Title: RpL35 (60S ribosomal protein L35) in Drosophila melanogaster

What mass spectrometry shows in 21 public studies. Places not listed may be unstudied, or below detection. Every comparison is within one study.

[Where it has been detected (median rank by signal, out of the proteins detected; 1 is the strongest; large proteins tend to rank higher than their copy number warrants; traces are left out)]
prepupa — no. 350 of 6900 (1 study)
testis — no. 320 of 5700 (1 study)
S2 cells — no. 280 of 1400 (1 study)
S2 cells (Drosophila melanogaster with Cricket paralysis virus) — no. 290 of 1400 (1 study)
head — no. 760 of 5300 (3 studies, 400 to 2200)
S2R+ cells — no. 680 of 4200 (1 study)
embryo — no. 440 of 1600 (1 study)
flight muscle — no. 610 of 2200 (1 study)
male accessory gland — no. 580 of 1500 (1 study)
larva — no. 1400 of 5100 (2 studies, 400 to 2500)

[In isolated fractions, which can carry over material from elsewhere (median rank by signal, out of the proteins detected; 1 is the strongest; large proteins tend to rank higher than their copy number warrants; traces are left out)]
L2-4 cells, final pellet — no. 28 of 3300 (1 study)
L2-4 cells, membranes — no. 37 of 3900 (1 study)
L2-4 cells, soluble nuclear extract — no. 44 of 3800 (1 study)
L2-4 cells, cytoplasm — no. 51 of 3300 (1 study)
L2-4 cells, chromatin — no. 75 of 3400 (1 study)
embryo, nucleus — no. 79 of 3600 (1 study)
Kc167 cells, nucleus — no. 180 of 3600 (1 study)
embryo, nuclear matrix — no. 140 of 1300 (1 study)
S2 cells, lipid droplets — no. 370 of 4100 (1 study)

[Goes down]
POLγ exonuclease-deficient mtDNA mutator vs tamas wild-type control — fat body of third instar Drosophila melanogaster larvae — 1.5× (n=4)
P. entomophila infection (6 h) vs uninfected — dissected guts of adult male Drosophila melanogaster — 1.6× (n=5)
P. entomophila infection (16 h) vs uninfected — dissected guts of adult male Drosophila melanogaster — 1.9× (n=5)
P. entomophila infection (16 h) vs uninfected — dissected guts of adult female Drosophila melanogaster — 2.4× (n=5)

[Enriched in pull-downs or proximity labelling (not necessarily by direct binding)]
Golgi Mgat2-TurboID vs cytosolic V5-TurboID labeling — NeutrAvidin pull-downs of biotinylated proteins from fat body of Drosophila melanogaster larvae 6 h after wing imaginal disc ablation — 4.7× (n=3)
ER BirA*G3-ER vs cytosolic V5-TurboID labeling — NeutrAvidin pull-downs of biotinylated proteins from fat body of Drosophila melanogaster larvae 6 h after wing imaginal disc ablation — 5.5× (n=3)
Golgi Mgat2-TurboID vs cytosolic V5-TurboID labeling — NeutrAvidin pull-downs of biotinylated proteins from fat body of Drosophila melanogaster larvae 0 h after wing imaginal disc ablation — 6.4× (n=3)
ER BirA*G3-ER vs cytosolic V5-TurboID labeling — NeutrAvidin pull-downs of biotinylated proteins from fat body of Drosophila melanogaster larvae 0 h after wing imaginal disc ablation — 6.9× (n=3)
Vasa-GFP pull-down vs GFP alone — anti-GFP pull-downs from ovaries of transgenic Drosophila melanogaster flies — 27× (n=3)
Myc::Ecd wild-type pull-down vs mock — anti-Myc immunoprecipitates from Drosophila melanogaster S2 cells — 2.2× (n=4)
SmD3::HA pull-down vs no-tag control — anti-HA pull-downs from wing imaginal discs of third-instar Drosophila melanogaster larvae — 2.2× (n=4)

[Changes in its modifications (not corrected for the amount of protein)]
K25 SUMOylation (diGly remnant on lysine) (Q9W499): 6xHis-SUMO-TR pull-down vs wild-type control pull-down — ovaries of adult Drosophila melanogaster, Ni-affinity purified and K-GG enriched — quantified only in His-SUMO (n=3)